Gmppa Mannose-1-phosphate guanylyltransferase regulatory subunit alpha, Rattus norvegicus

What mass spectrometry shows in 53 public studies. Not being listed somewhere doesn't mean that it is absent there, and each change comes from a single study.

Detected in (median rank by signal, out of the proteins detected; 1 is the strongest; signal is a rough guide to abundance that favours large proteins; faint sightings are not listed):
- submandibular gland  rank 1100 of 4700 (1 study)
- RCS cells  rank 960 of 3400 (1 study)
- prostate  rank 1100 of 3900 (1 study)
- NR8383 cells  rank 1100 of 3700 (2 studies, 590 to 1700)
- cerebellar white matter  rank 1300 of 4900 (1 study)
- NR8383 macrophages  rank 760 of 1300 (1 study)
- liver  rank 1200 of 3400 (11 studies, middle half 1000 to 1500)
- PC12 cells  rank 1200 of 2900 (2 studies, 960 to 1400)
- frontal cortex  rank 2000 of 6700 (1 study)
- cerebellum molecular layer  rank 1800 of 5100 (1 study)
- cardiac fibroblasts  rank 1300 of 2800 (1 study)
- neurointermediate lobe of pituitary  rank 2200 of 7400 (2 studies, 1900 to 2600)
- lateral septum  rank 1700 of 3800 (1 study)
- lung  rank 2100 of 5100 (3 studies, 1800 to 2300)
- cultured neuronal cells  rank 2400 of 6300 (1 study)
- left atrium  rank 2300 of 5600 (1 study)
- spleen  rank 1600 of 2600 (1 study)
- kidney  rank 2600 of 6200 (4 studies, 1800 to 3000)
- astrocytes  rank 2000 of 3700 (1 study)
- right atrium  rank 2600 of 5700 (1 study)
- trigeminal ganglion  rank 2400 of 4800 (1 study)
- kidney tubules  rank 2600 of 5900 (1 study)
- cardiomyocytes  rank 2200 of 4200 (2 studies, 1500 to 2900)
- hippocampus  rank 2900 of 6800 (4 studies, 2200 to 3700)
- thymus  rank 2300 of 3800 (1 study)
- left ventricle  rank 2700 of 5400 (1 study)
- R28 cells  rank 2400 of 4200 (1 study)
- heart left ventricle  rank 2200 of 3600 (2 studies, 1900 to 2600)
- right ventricle  rank 2700 of 5300 (1 study)
- INS-1E cells  rank 3800 of 10000 (1 study)
- heart primordium  rank 3300 of 7200 (1 study)
- spinal cord  rank 2900 of 5500 (2 studies, 2100 to 3800)
- primitive heart tube  rank 3500 of 7100 (1 study)
- bone marrow mesenchymal stromal cells  rank 3700 of 7300 (1 study)
- cortical neurons  rank 3100 of 4700 (1 study)
- heart  rank 3400 of 5500 (4 studies, 2600 to 4300)
- medial prefrontal cortex  rank 3100 of 4500 (1 study)
- glomerulus  rank 3800 of 6200 (1 study)

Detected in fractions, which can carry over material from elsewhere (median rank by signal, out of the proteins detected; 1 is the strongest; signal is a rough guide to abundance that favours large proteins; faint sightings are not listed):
- INS-1E cells, cytoplasm  rank 1800 of 6800 (1 study)

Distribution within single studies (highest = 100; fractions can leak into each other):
- fractions of INS-1E cells: cytoplasm 100, whole 34, membranes 2, nucleus 1

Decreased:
- bile acid diet (1% w/w, 10 days) vs control diet [colonic epithelial cells isolated from male Wistar Munich rats]: 1.4-fold (n=5)

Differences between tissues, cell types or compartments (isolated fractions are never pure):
- cytoplasm vs total lysate [Rattus norvegicus INS-1E cells]: 2.3-fold higher (n=3)
- membrane fraction vs total lysate [Rattus norvegicus INS-1E cells]: 27-fold lower (n=3)
- nucleus vs total lysate [Rattus norvegicus INS-1E cells]: 26-fold lower (n=3)
- left atrium vs left ventricle [heart tissue of rats]: 1.6-fold higher (n=3)
- liver vs brain [Rattus norvegicus]: 2.5-fold higher (n=8, technical repeats)
- leg muscle vs kidney [Rattus norvegicus]: 3.7-fold lower (n=4)
- testis vs liver, both fresh frozen [Rattus norvegicus]: 3.9-fold lower (n=4)
- testis vs kidney [Rattus norvegicus]: 2.1-fold lower (n=4)